**Inositol-3-phosphate synthase (Inos) in Drosophila melanogaster**

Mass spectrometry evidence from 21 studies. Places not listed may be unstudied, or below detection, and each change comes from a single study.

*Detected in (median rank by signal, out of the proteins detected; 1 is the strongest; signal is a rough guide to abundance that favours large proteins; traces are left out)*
* S2R+ cells	no. 51 of 4200 (1 study)
* testis	no. 120 of 5700 (1 study)
* trachea	no. 71 of 700 (1 study)
* S2 cells (Drosophila melanogaster with Cricket paralysis virus)	no. 100 of 1400 (1 study)
* S2 cells	no. 140 of 1400 (1 study)
* preblastoderm embryo extract	no. 210 of 2500 (1 study)
* head	no. 350 of 4600 (4 studies, 240 to 510)
* prepupa	no. 440 of 6900 (1 study)
* embryo	no. 260 of 1600 (1 study)
* larva	no. 760 of 5100 (2 studies, 500 to 1000)
* whole body	no. 620 of 3100 (3 studies, 570 to 830)
* midgut	no. 1000 of 2400 (1 study)
* flight muscle	no. 1300 of 2200 (1 study)

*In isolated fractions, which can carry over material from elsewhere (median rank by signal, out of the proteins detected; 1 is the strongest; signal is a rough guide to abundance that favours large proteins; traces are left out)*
* L2-4 cells, cytoplasm	no. 100 of 3300 (1 study)
* L2-4 cells, membranes	no. 150 of 3900 (1 study)
* L2-4 cells, soluble nuclear extract	no. 170 of 3800 (1 study)
* L2-4 cells, chromatin	no. 170 of 3400 (1 study)

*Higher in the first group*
* Lsp2 knockdown vs control — Drosophila melanogaster prepupae — 1.6× (n=6)

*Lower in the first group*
* Piwi knockdown vs EGFP control knockdown — chromatin-enriched fraction of Drosophila ovarian somatic cells (OSCs) — 3.8× (n=3)
* Virilizer knockdown vs lacZ control knockdown — Drosophila S2R+ cells — 4.5× (n=4)

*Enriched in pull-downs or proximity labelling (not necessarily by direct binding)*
* cytosolic V5-TurboID vs lacZ without TurboID — NeutrAvidin pull-downs of biotinylated proteins from fat body of Drosophila melanogaster larvae 6 h after wing imaginal disc ablation — 59× (n=3)
* cytosolic V5-TurboID vs lacZ without TurboID — NeutrAvidin pull-downs of biotinylated proteins from fat body of Drosophila melanogaster larvae 0 h after wing imaginal disc ablation — quantified only in cytosolic V5-TurboID (n=3)
* cytosolic V5-TurboID vs lacZ without TurboID — NeutrAvidin pull-downs of biotinylated proteins from fat body of non-ablated Drosophila melanogaster larvae, sampled at the 0 h time point — quantified only in cytosolic V5-TurboID (n=3)
* poly(A:U) vs poly(U) — nucleic acid affinity pull-downs from lysates of Drosophila melanogaster S2 cells — 2.6× (n=3)
* dSTING-MiniTurbo pull-down vs EGFP control — streptavidin pull-downs of biotinylated proteins from Drosophila S2 cells — 2.1× (n=6)